## LOC100796103, 6-phosphogluconate dehydrogenase, decarboxylating, Glycine max [I1KWM7]

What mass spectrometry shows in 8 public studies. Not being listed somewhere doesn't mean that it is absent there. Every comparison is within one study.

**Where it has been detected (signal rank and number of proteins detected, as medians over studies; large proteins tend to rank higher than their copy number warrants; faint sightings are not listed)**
• root | no. 110 of 5500 (1 study)
• radicle | no. 220 of 3100 (1 study)
• leaf | no. 350 of 1800 (4 studies, 200 to 1100)
• seed | no. 490 of 3500 (1 study)
• alternative protein food | no. 560 of 4300 (1 study)
• leaf (Glycine max with Tetranychus urticae) | no. 470 of 840 (1 study)